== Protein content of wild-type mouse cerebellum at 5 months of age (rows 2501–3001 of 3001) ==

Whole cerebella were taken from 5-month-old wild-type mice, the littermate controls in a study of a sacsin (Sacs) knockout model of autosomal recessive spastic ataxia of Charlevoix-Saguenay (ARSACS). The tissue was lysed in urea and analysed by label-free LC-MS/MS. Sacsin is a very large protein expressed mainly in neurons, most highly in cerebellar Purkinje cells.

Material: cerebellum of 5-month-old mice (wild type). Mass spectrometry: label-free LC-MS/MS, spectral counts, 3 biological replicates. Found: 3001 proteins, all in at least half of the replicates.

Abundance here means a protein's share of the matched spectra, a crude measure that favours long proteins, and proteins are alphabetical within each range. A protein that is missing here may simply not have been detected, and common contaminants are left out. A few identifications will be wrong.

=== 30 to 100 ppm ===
Uncharacterized protein (2310061I04Rik); Acetoacetyl-CoA synthetase (Aacs); Alpha-aminoadipic semialdehyde synthase, mitochondrial (Aass); Cholesterol transporter ABCA5 (Abca5); ATP-binding cassette sub-family D member 2 (Abcd2); Adenylate cyclase type 2 (Adcy2); Adhesion G protein-coupled receptor B3 (Adgrb3); Adipose-secreted signaling protein (Adissp).
Aftiphilin (Aftph); A-kinase anchor protein 7 isoform alpha (Akap7); Aldehyde dehydrogenase X, mitochondrial (Aldh1b1); Anoctamin-6 (Ano6); Annexin A1 (Anxa1); Apolipoprotein D (Apod); Brefeldin A-inhibited guanine nucleotide-exchange protein 2 (Arfgef2); AT-rich interactive domain-containing protein 1A (Arid1a).
Armadillo repeat-containing protein 6 (Armc6); Damage-control phosphatase ARMT1 (Armt1); Actin-related protein 2/3 complex subunit 1B (Arpc1b); Endoplasmic reticulum transmembrane helix translocase (Atp13a1); V-type proton ATPase subunit S1 (Atp6ap1); Beta-1,3-glucosyltransferase (B3glct); BRISC and BRCA1-A complex member 1 (Babam1); BAG family molecular chaperone regulator 1 (Bag1).
BAG family molecular chaperone regulator 5 (Bag5); 2-oxoisovalerate dehydrogenase subunit beta, mitochondrial (Bckdhb); Branched-chain alpha-ketoacid dehydrogenase kinase (Bckdk); Bridge-like lipid transfer protein family member 3B (Bltp3b); BRI3-binding protein (Bri3bp); Voltage-dependent calcium channel subunit alpha-2/delta-1 (Cacna2d1); Calcium/calmodulin-dependent protein kinase kinase 1 (Camkk1); Calmodulin-regulated spectrin-associated protein 1 (Camsap1).
Calmodulin-regulated spectrin-associated protein 3 (Camsap3); F-actin-capping protein subunit beta (Capzb); Calcium-regulated heat stable protein 1 (Carhsp1); Caveolae-associated protein 2 (Cavin2); Coiled-coil and C2 domain-containing protein 1B (Cc2d1b); Coiled-coil domain-containing protein 127 (Ccdc127); CD2-associated protein (Cd2ap); ADP-ribosyl cyclase/cyclic ADP-ribose hydrolase 1 (Cd38).
CD9 antigen (Cd9); Anaphase-promoting complex subunit CDC26 (Cdc26); CGG triplet repeat-binding protein 1 (Cggbp1); Rab proteins geranylgeranyltransferase component A 1 (Chm); Charged multivesicular body protein 6 (Chmp6); Cytosolic iron-sulfur assembly component 3 (Ciao3); Putative lipid scramblase CLPTM1 (Clptm1); Carboxymethylenebutenolidase homolog (Cmbl).
Cannabinoid receptor 1 (Cnr1); Cytochrome c oxidase assembly factor 7 (Coa7); Conserved oligomeric Golgi complex subunit 3 (Cog3); Conserved oligomeric Golgi complex subunit 6 (Cog6); Collagen alpha-1(VI) chain (Col6a1); Collagen alpha-3(VI) chain (Col6a3); COMM domain-containing protein 2 (Commd2); COMM domain-containing protein 3 (Commd3).
Ubiquinone biosynthesis protein COQ9, mitochondrial (Coq9); Heme A synthase COX15 (Cox15); Cleavage and polyadenylation specificity factor subunit 2 (Cpsf2); Peroxisomal carnitine O-octanoyltransferase (Crot); CBP80/20-dependent translation initiation factor (Ctif); Beta-catenin-like protein 1 (Ctnnbl1); Cathepsin Z (Ctsz); unspecific monooxygenase (Cyp2j9).
Dynactin subunit 5 (Dctn5); Triacylglycerol hydrolase DDHD2 (Ddhd2); DENN domain-containing protein 11 (Dennd11); Diacylglycerol kinase beta (Dgkb); Diacylglycerol kinase delta (Dgkd); Diacylglycerol kinase iota (Dgki); 7-dehydrocholesterol reductase (Dhcr7); ATP-dependent DNA/RNA helicase DHX36 (Dhx36).
Protein diaphanous homolog 1 (Diaph1); Exosome complex exonuclease RRP44 (Dis3); DnaJ homolog subfamily B member 12 (Dnajb12); DnaJ homolog subfamily B member 2 (Dnajb2); DnaJ heat shock protein family (Hsp40) member C13 (Dnajc13); DnaJ homolog subfamily C member 16 (Dnajc16); Dedicator of cytokinesis protein 3 (Dock3); Dipeptidyl peptidase 8 (Dpp8).
Enoyl-CoA hydratase domain-containing protein 3, mitochondrial (Echdc3); EEF1A lysine methyltransferase 1 (Eef1akmt1); Eukaryotic translation elongation factor 1 epsilon-1 (Eef1e1); Endonuclease/exonuclease/phosphatase family domain-containing protein 1 (Eepd1); EH domain-containing protein 2 (Ehd2); Zinc phosphodiesterase ELAC protein 2 (Elac2); Elongator complex protein 2 (Elp2); ER membrane protein complex subunit 10 (Emc10).
Autotaxin (Enpp2); E1A-binding protein p400 (Ep400); Endoplasmic reticulum lectin 1 (Erlec1); 40-kDa huntingtin-associated protein (F8a1); Fatty-acid amide hydrolase 1 (Faah); Acyl-CoA (8-3)-desaturase (Fads1); Fas apoptotic inhibitory molecule 1 (Faim); Protein lifeguard 2 (Faim2).
Protein FAM114A2 (Fam114a2); F-box only protein 7 (Fbxo7); L-fucose kinase (Fcsk); Peptidyl-prolyl cis-trans isomerase FKBP1B (Fkbp1b); FAD synthase (Flad1); FLYWCH-type zinc finger-containing protein 1 (Flywch1); FERM domain-containing protein 8 (Frmd8); K Homology domain-containing protein (Fubp3).
Vitamin D-binding protein (Gc); Guanine deaminase (Gda); Gamma-glutamylaminecyclotransferase (Ggact); Glutaredoxin-1 (Glrx); Guanine nucleotide-binding protein subunit alpha-12 (Gna12); Golgb1 protein (Golgb1); Glutathione S-transferase Mu 2 (Gstm2); General transcription factor 3C polypeptide 1 (Gtf3c1).
H1.10 linker histone (H1f10); Histone deacetylase 11 (Hdac11); Histone deacetylase 8 (Hdac8); Hepatoma-derived growth factor-related protein 2 (Hdgfl2); E3 ubiquitin-protein ligase HECTD3 (Hectd3); Beta-hexosaminidase subunit alpha (Hexa); Biotin--protein ligase (Hlcs); Hydroxymethylglutaryl-CoA lyase, mitochondrial (Hmgcl).
Heterochromatin protein 1-binding protein 3 (Hp1bp3); Iron-sulfur cluster co-chaperone protein HscB (Hscb); Heat shock 70 kDa protein 14 (Hspa14); Serine protease HTRA1 (Htra1); Interferon-induced protein with tetratricopeptide repeats 3 (Ifit3); Immunoglobulin-binding protein 1 (Igbp1); Immunoglobulin heavy constant gamma 2B (Ighg2b); Interleukin-1 receptor accessory protein (Il1rap).
2-hydroxyacyl-CoA lyase 2 (Ilvbl); Interferon regulatory factor 2-binding protein 2 (Irf2bp2); Intersectin-2 (Itsn2); Katanin p60 ATPase-containing subunit A-like 1 (Katnal1); Calsenilin (Kcnip3); UPF0606 protein KIAA1549 (Kiaa1549); Lysosome-associated membrane glycoprotein 2 (Lamp2); Ragulator complex protein LAMTOR2 (Lamtor2).
Ragulator complex protein LAMTOR3 (Lamtor3); Delta(14)-sterol reductase LBR (Lbr); LETM1 domain-containing protein 1 (Letmd1); Lipoma-preferred partner homolog (Lpp); Leucine-rich repeat flightless-interacting protein 2 (Lrrfip2); E3 ubiquitin-protein ligase LRSAM1 (Lrsam1); Leucine zipper protein 1 (Luzp1); Lysosomal-trafficking regulator (Lyst).
Protein LZIC (Lzic); MICOS complex subunit MIC13 (Micos13); Corrinoid adenosyltransferase MMAB (Mmab); Mannosyl-oligosaccharide glucosidase (Mogs); Large ribosomal subunit protein bL12m (Mrpl12); Large ribosomal subunit protein uL18m (Mrpl18); Large ribosomal subunit protein mL39 (Mrpl39); Small ribosomal subunit protein mS27 (Mrps27).
Small ribosomal subunit protein mS31 (Mrps31); Small ribosomal subunit protein bS6m (Mrps6); Small ribosomal subunit protein uS7m (Mrps7); Metastasis-associated protein MTA2 (Mta2); Mitochondrial fission process protein 1 (Mtfp1); E3 ubiquitin-protein ligase MYCBP2 (Mycbp2); Nuclear receptor coactivator 7 (Ncoa7); 7-methylguanosine phosphate-specific 5'-nucleotidase (Nt5c3b).
U8 snoRNA-decapping enzyme (Nudt16); Tudor-interacting repair regulator protein (Nudt16l1); Nucleoporin Nup37 (Nup37); Nuclear pore complex protein Nup54 (Nup54); Nuclear pore complex protein Nup88 (Nup88); Oligophrenin-1 (Ophn1); Oxysterol-binding protein 2 (Osbp2); Oxysterol-binding protein-related protein 2 (Osbpl2).
Deubiquitinase OTUD6B (Otud6b); Mitochondrial inner membrane protein OXA1L (Oxa1l); 3-oxoacyl-[acyl-carrier-protein] synthase, mitochondrial (Oxsm); P2X purinoceptor 7 (P2rx7); Phosphofurin acidic cluster sorting protein 2 (Pacs2); Paladin (Pald1); Protein PALS1 (Pals1); Pantothenate kinase 2, mitochondrial (Pank2).
Proliferating cell nuclear antigen (Pcna); Choline-phosphate cytidylyltransferase A (Pcyt1a); Peroxisomal membrane protein PEX14 (Pex14); Phosphopentomutase (Pgm2); Phosphorylase b kinase gamma catalytic chain, skeletal muscle/heart isoform (Phkg1); Phosphoethanolamine/phosphocholine phosphatase (Phospho1); Phosphatidylinositol 4-kinase type 2-alpha (Pi4k2a); GPI-anchor transamidase component PIGS (Pigs).
Phosphatidylinositol transfer protein beta isoform (Pitpnb); Membrane-associated phosphatidylinositol transfer protein 3 (Pitpnm3); 1-phosphatidylinositol 4,5-bisphosphate phosphodiesterase gamma-1 (Plcg1); Plexin domain-containing protein 1 (Plxdc1); DNA-directed RNA polymerases I, II, and III subunit RPABC1 (Polr2e); Protoporphyrinogen oxidase (Ppox); E3 ubiquitin-protein ligase PPP1R11 (Ppp1r11); Protein phosphatase 1 regulatory subunit 1A (Ppp1r1a).
Serine/threonine-protein phosphatase 6 regulatory subunit 2 (Ppp6r2); Serine/threonine-protein phosphatase 6 regulatory subunit 3 (Ppp6r3); Protein arginine N-methyltransferase 3 (Prmt3); Protein PRRC1 (Prrc1); 26S proteasome non-ATPase regulatory subunit 9 (Psmd9); Small ribosomal subunit protein mS39 (Ptcd3); Phosphatidylglycerophosphatase and protein-tyrosine phosphatase 1 (Ptpmt1); Peptidyl-tRNA hydrolase 2, mitochondrial (Ptrh2).
UPF0690 protein C1orf52 homolog (Q9CWU4); Queuosine 5'-phosphate N-glycosylase/hydrolase (QNG1); Ras-related protein Rab-28 (Rab28); RNA guanine-N7 methyltransferase activating subunit (Ramac); Ras GTPase-activating protein 1 (Rasa1); RNA-binding protein 15 (Rbm15); RNA-binding protein 7 (Rbm7); Rabenosyn-5 (Rbsn).
Regulator of G-protein signaling 3 (Rgs3); Rapamycin-insensitive companion of mTOR (Rictor); Required for meiotic nuclear division protein 1 homolog (Rmnd1); RING finger protein 112 (Rnf112); E3 ubiquitin-protein ligase RNF14 (Rnf14); E3 ubiquitin-protein ligase RNF31 (Rnf31); Remodeling and spacing factor 1 (Rsf1); Scaffold attachment factor B2 (Safb2).
Sodium channel regulatory subunit beta-1 (Scn1b); Protein SCO2 homolog, mitochondrial (Sco2); Protein transport protein Sec16A (Sec16a); SEC24 homolog B, COPII coat complex component (Sec24b); Leukocyte elastase inhibitor B (Serpinb1b); Sphingosine-1-phosphate lyase 1 (Sgpl1); Urea transporter 1 (Slc14a1); Acetyl-coenzyme A transporter 1 (Slc33a1).
SAFB-like transcription modulator (Sltm); Stromal membrane-associated protein 1 (Smap1); Structural maintenance of chromosomes flexible hinge domain-containing protein 1 (Smchd1); Sphingomyelin phosphodiesterase (Smpd1); Sorting nexin-15 (Snx15); Serine/threonine-protein kinase 25 (Stk25); Dolichyl-diphosphooligosaccharide--protein glycosyltransferase subunit STT3B (Stt3b); Translational activator of cytochrome c oxidase 1 (Taco1).
TBC1 domain family member 17 (Tbc1d17); TBC1 domain family member 5 (Tbc1d5); Tubulin-specific chaperone E (Tbce); Serine/threonine-protein kinase TBK1 (Tbk1); Treacle protein (Tcof1); Telomeric repeat-binding factor 2 (Terf2); Testis-expressed protein 264 homolog (Tex264); Tuftelin-interacting protein 11 (Tfip11).
Transforming growth factor-beta receptor-associated protein 1 (Tgfbrap1); THO complex subunit 1 (Thoc1); Tropomodulin-1 (Tmod1); Mitochondrial import receptor subunit TOM34 (Tomm34); DNA topoisomerase 3-beta-1 (Top3b); TP53-binding protein 1 (Tp53bp1); tRNA (adenine(58)-N(1))-methyltransferase catalytic subunit TRMT61A (Trmt61a); Tetratricopeptide repeat protein 1 (Ttc1).
Tetratricopeptide repeat protein 39C (Ttc39c); Titin (Ttn); Ubiquitin conjugation factor E4 A (Ube4a); E3 ubiquitin-protein ligase UBR1 (Ubr1); UBX domain-containing protein 1 (Ubxn1); Uridine-cytidine kinase-like 1 (Uckl1); Ufm1-specific protease 2 (Ufsp2); Ubiquitin carboxyl-terminal hydrolase 10 (Usp10).
Ubiquitin carboxyl-terminal hydrolase 8 (Usp8); Valine--tRNA ligase, mitochondrial (Vars2); Vacuolar protein sorting 13D (Vps13d); Vacuolar protein sorting-associated protein 28 homolog (Vps28); Vacuolar protein sorting-associated protein 52 homolog (Vps52); von Willebrand factor A domain-containing protein 1 (Vwa1); WASH complex subunit 5 (Washc5); WD repeat-containing protein 41 (Wdr41).
ATP-dependent zinc metalloprotease YME1L1 (Yme1l1); Protein archease (Zbtb8os); Zinc finger CCCH domain-containing protein 4 (Zc3h4); Protein zer-1 homolog (Zer1); Protein kinase C binding protein 1 (Zmynd8); DBIRD complex subunit ZNF326 (Znf326).

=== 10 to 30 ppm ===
Uncharacterized protein (1810009N02Rik); Alpha-1B-glycoprotein (A1bg); Serine/threonine-protein kinase LMTK1 (Aatk); ATP-binding cassette sub-family F member 3 (Abcf3); ATP-binding cassette sub-family G member 1 (Abcg1); Acyl-Coenzyme A dehydrogenase family, member 12 (Acad12); Acyl-coenzyme A thioesterase 8 (Acot8); Arf-GAP with GTPase, ANK repeat and PH domain-containing protein 1 (Agap1); Axin interactor, dorsalization-associated protein (Aida); Aminoacyl tRNA synthase complex-interacting multifunctional protein 2 (Aimp2); A-kinase anchor protein 13 (Akap13); Protein angel homolog 2 (Angel2); AP-3 complex subunit beta-1 (Ap3b1); Amyloid-beta A4 precursor protein-binding family A member 2 (Apba2); ADP-ribosylation factor GTPase-activating protein 3 (Arfgap3); Rho GTPase-activating protein 23 (Arhgap23); Rho GTPase-activating protein 39 (Arhgap39); Rho GDP-dissociation inhibitor 2 (Arhgdib).
ADP-ribosylation factor-like protein 6-interacting protein 4 (Arl6ip4); Armadillo repeat-containing protein 10 (Armc10); V-type proton ATPase subunit B, brain isoform (Atp6v1b2); BRCA2 and CDKN1A-interacting protein (Bccip); BTB/POZ domain-containing protein 8 (Btbd8); Complement C1q tumor necrosis factor-related protein 4 (C1qtnf4); Macrophage-capping protein (Capg); Calpastatin (Cast); Carbonyl reductase [NADPH] 2 (Cbr2); Copper chaperone for superoxide dismutase (Ccs); Vacuolar fusion protein CCZ1 homolog (Ccz1); CD44 antigen (Cd44); Cytidine and dCMP deaminase domain-containing protein 1 (Cdadc1); Ceramide kinase (Cerk); Ceramide synthase 2 (Cers2); Centrin-2 (Cetn2); Creatine kinase M-type (Ckm); Chloride channel CLIC-like protein 1 (CLCC1).
Claudin domain-containing protein 1 (Cldnd1); Cx9C motif-containing protein 4 (Cmc4); Centlein (Cntln); Contactin-6 (Cntn6); Cordon-bleu protein-like 1 (Cobll1); Conserved oligomeric Golgi complex subunit 2 (Cog2); Conserved oligomeric Golgi complex subunit 4 (Cog4); Catechol O-methyltransferase domain-containing protein 1 (Comtd1); Palmitoyl thioesterase CPT1C (Cpt1c); Cysteine-rich protein 2 (Crip2); RNA polymerase II subunit A C-terminal domain phosphatase (Ctdp1); Ubiquitin carboxyl-terminal hydrolase CYLD (Cyld); Cytochrome P450 2S1 (Cyp2s1); Aspartate--tRNA ligase, mitochondrial (Dars2); mRNA-decapping enzyme 1A (Dcp1a); DCN1-like protein 2 (Dcun1d2); Aromatic-L-amino-acid decarboxylase (Ddc); ATP-dependent RNA helicase DDX50 (Ddx50).
Density-regulated protein (Denr); D-glutamate cyclase, mitochondrial (Dglucy); Dynein axonemal heavy chain 11 (Dnah11); EEF1A lysine methyltransferase 2 (Eef1akmt2); Translation initiation factor eIF2B subunit gamma (Eif2b3); Translation initiation factor eIF2B subunit delta (Eif2b4); DNA excision repair protein ERCC-1 (Ercc1); Persulfide dioxygenase ETHE1, mitochondrial (Ethe1); Prothrombin (F2); Constitutive coactivator of peroxisome proliferator-activated receptor gamma (Fam120b); NADPH:adrenodoxin oxidoreductase, mitochondrial (Fdxr); Fer-1-like protein 5 (Fer1l5); Flotillin-1 (Flot1); Gamma-aminobutyric acid receptor subunit delta (Gabrd); Glycerophosphodiester phosphodiesterase domain-containing protein 5 (Gdpd5); Gem-associated protein 5 (Gemin5); Phosphodiesterase (Gm45837); Golgin subfamily A member 4 (Golga4).
GPI-anchor transamidase component GPAA1 (Gpaa1); Glypican-1 (Gpc1); G-rich sequence factor 1 (Grsf1); Gasdermin-E (Gsdme); Glutathione S-transferase theta-3 (Gstt3); Translation factor Guf1, mitochondrial (Guf1); HBS1-like protein (Hbs1l); Hephaestin (Heph); Probable E3 ubiquitin-protein ligase HERC4 (Herc4); Porphobilinogen deaminase (Hmbs); Intraflagellar transport protein 25 homolog (Ift25); NF-kappa-B essential modulator (Ikbkg); Inhibitor of carbonic anhydrase (Inhca); Immunity-related GTPase family M protein 1 (Irgm1); Integrin beta-8 (Itgb8); Inter-alpha-trypsin inhibitor heavy chain H5 (Itih5); Inositol-tetrakisphosphate 1-kinase (Itpk1); KN motif and ankyrin repeat domain-containing protein 4 (Kank4).
Lysine-specific demethylase 2A (Kdm2a); Lysine-specific demethylase 3B (Kdm3b); 3-ketodihydrosphingosine reductase (Kdsr); Laminin subunit alpha-1 (Lama1); Protein LSM14 homolog A (Lsm14a); Alpha-mannosidase 2C1 (Man2c1); Mitogen-activated protein kinase kinase kinase 5 (Map3k5); Serine/threonine-protein kinase MARK1 (Mark1); Microtubule-associated serine/threonine-protein kinase 1 (Mast1); MAM domain-containing glycosylphosphatidylinositol anchor protein 2 (Mdga2); Transport and Golgi organization protein 1 homolog (Mia3); [F-actin]-monooxygenase MICAL1 (Mical1); Malonyl-CoA decarboxylase, mitochondrial (Mlycd); Adenylyltransferase and sulfurtransferase MOCS3 (Mocs3); Multiple PDZ domain protein (Mpdz); Large ribosomal subunit protein uL15m (Mrpl15); Large ribosomal subunit protein uL2m (MRPL2); Large ribosomal subunit protein bL28m (Mrpl28).
Large ribosomal subunit protein mL48 (Mrpl48); Small ribosomal subunit protein uS3m (Mrps24); Small ribosomal subunit protein mS26 (Mrps26); Metastasis-associated protein MTA3 (Mta3); Transcription termination factor 2, mitochondrial (Mterf2); Myotubularin (Mtm1); Phosphatidylinositol-3,5-bisphosphate 3-phosphatase MTMR2 (Mtmr2); Mitochondrial transcription rescue factor 1 (Mtres1); Matrix-remodeling-associated protein 7 (Mxra7); SOSS complex subunit B1 (Nabp2); N-acylneuraminate-9-phosphatase (Nanp); Nuclear autoantigenic sperm protein (Nasp); NHL repeat-containing protein 2 (Nhlrc2); NHS-like protein 2 (Nhsl2); NF-kappa-B inhibitor-interacting Ras-like protein 1 (Nkiras1); NF-kappa-B-repressing factor (Nkrf); Ribosyldihydronicotinamide dehydrogenase [quinone] (Nqo2); Non-structural maintenance of chromosomes element 4 (Nsmce4a).
FMR1-interacting protein NUFIP2 (Nufip2); Nuclear pore complex protein Nup153 (Nup153); Nucleoporin p58/p45 (Nup58); ADP-ribose glycohydrolase OARD1 (Oard1); Opioid growth factor receptor (Ogfr); Polyadenylate-binding protein-interacting protein 1 (Paip1); p21-activated protein kinase-interacting protein 1 (Pak1ip1); 2',5'-phosphodiesterase 12 (Pde12); PDZ and LIM domain protein 4 (Pdlim4); Pleckstrin homology-like domain family B member 1 (Phldb1); Phosphatidylinositol 4,5-bisphosphate 3-kinase catalytic subunit alpha isoform (Pik3ca); Phosphatidylinositol 4,5-bisphosphate 3-kinase catalytic subunit beta isoform (Pik3cb); Membrane-associated phosphatidylinositol transfer protein 2 (Pitpnm2); 1-phosphatidylinositol 4,5-bisphosphate phosphodiesterase delta-1 (Plcd1); Pleckstrin homology domain-containing family A member 7 (Plekha7); Pleckstrin homology domain-containing family O member 2 (Plekho2); Plasminogen receptor (KT) (Plgrkt); Phospholipid scramblase 3 (Plscr3).
Prolargin (Prelp); Pre-mRNA-processing factor 39 (Prpf39); Proteasome activator complex subunit 2 (Psme2); Proteasome inhibitor PI31 subunit (Psmf1); Phosphatidylserine synthase 2 (Ptdss2); Receptor-type tyrosine-protein phosphatase mu (Ptprm); Receptor-type tyrosine-protein phosphatase N2 (Ptprn2); Uncharacterized protein KIAA0930 homolog (Q3UE31); Glutamyl-tRNA(Gln) amidotransferase subunit A, mitochondrial (Qrsl1); Ras association (RalGDS/AF-6) and pleckstrin homology domains 1 (Raph1); Ras-specific guanine nucleotide-releasing factor 1 (Rasgrf1); Ras-interacting protein 1 (Rasip1); RNA-binding protein 12 (Rbm12); RNA binding motif protein 6 (Rbm6); RalBP1-associated Eps domain-containing protein 1 (Reps1); Reticulophagy regulator 2 (Retreg2); Riboflavin kinase (Rfk); Ral guanine nucleotide dissociation stimulator-like 3 (Rgl3).
Regulator of G-protein signaling 10 (Rgs10); Chaperone Ric-8A (Ric8a); Replication protein A 70 kDa DNA-binding subunit (Rpa1); RNA polymerase-associated protein RTF1 homolog (Rtf1); RUN and FYVE domain-containing protein 1 (Rufy1); RUN and FYVE domain-containing protein 2 (Rufy2); Histone deacetylase complex subunit SAP18 (Sap18b); Protein transport protein Sec24A (Sec24a); Selenoprotein H (Selenoh); Alpha-2-antiplasmin (Serpinf2); Plasma protease C1 inhibitor (Serping1); Superkiller complex protein 3 (Skic3); Electrogenic aspartate/glutamate antiporter SLC25A13, mitochondrial (Slc25a13); Solute carrier family 26 member 6 (Slc26a6); SWI/SNF-related matrix-associated actin-dependent regulator of chromatin subfamily A-like protein 1 (Smarcal1); Synaptosomal-associated protein 23 (Snap23); Serine/arginine-rich splicing factor 9 (Srsf9); Signal transducer and activator of transcription 5B (Stat5b).
Stromal interaction molecule 2 (Stim2); Stathmin-3 (Stmn3); Striatin-interacting protein 1 (Strip1); Activated RNA polymerase II transcriptional coactivator p15 (Sub1); SUN domain-containing protein 2 (Sun2); Surfeit locus protein 1 (Surf1); Synaptic vesicle 2-related protein (Svop); Symplekin (Sympk); Nesprin-2 (Syne2); Transforming acidic coiled-coil-containing protein 2 (Tacc2); Deoxyribonuclease TATDN1 (Tatdn1); TBC1 domain family member 13 (Tbc1d13); Tudor domain-containing protein 3 (Tdrd3); Teneurin-1 (Tenm1); Testis-expressed protein 2 (Tex2); Rho guanine nucleotide exchange factor TIAM1 (Tiam1); Voltage-gated monoatomic cation channel TMEM109 (Tmem109); Thiol methyltransferase 1A3 (Tmt1a3).
TOM1-like protein 1 (Tom1l1); Trophoblast glycoprotein (Tpbg); Trafficking protein particle complex subunit 10 (Trappc10); Trafficking protein particle complex subunit 14 (Trappc14); Trafficking protein particle complex subunit 4 (Trappc4); Trafficking protein particle complex subunit 9 (Trappc9); TSC22 domain family protein 3 (Tsc22d3); TSC22 domain family protein 4 (Tsc22d4); Tetratricopeptide repeat protein 38 (Ttc38); Tetratricopeptide repeat protein 39B (Ttc39b); Gamma-tubulin complex component 2 (Tubgcp2); Gamma-tubulin complex component 3 (Tubgcp3); Ubiquitin-associated domain-containing protein 1 (Ubac1); Ubiquilin-2 (Ubqln2); Ubiquilin-4 (Ubqln4); UDP-glucuronosyltransferase (Ugt1a8); Netrin receptor UNC5C (Unc5c); Uroporphyrinogen-III synthase (Uros).
Ubiquitin carboxyl-terminal hydrolase 4 (Usp4); USP6 N-terminal-like protein (Usp6nl); UV radiation resistance-associated protein (Uvrag); Vacuolar ATPase assembly protein VMA22 (Vma22); WD repeat-containing protein 11 (Wdr11); Ribosome biogenesis protein WDR12 (Wdr12); WD repeat domain phosphoinositide-interacting protein 4 (Wdr45); WD repeat-containing protein 91 (Wdr91); WD repeat domain phosphoinositide-interacting protein 1 (Wipi1); XK-related protein 6 (Xkr6); Protein YIF1B (Yif1b); YTH domain-containing protein 1 (Ythdc1); Zinc finger and BTB domain-containing protein 7A (Zbtb7a); Zinc finger CCCH domain-containing protein 18 (Zc3h18); NFX1-type zinc finger-containing protein 1 (Znfx1).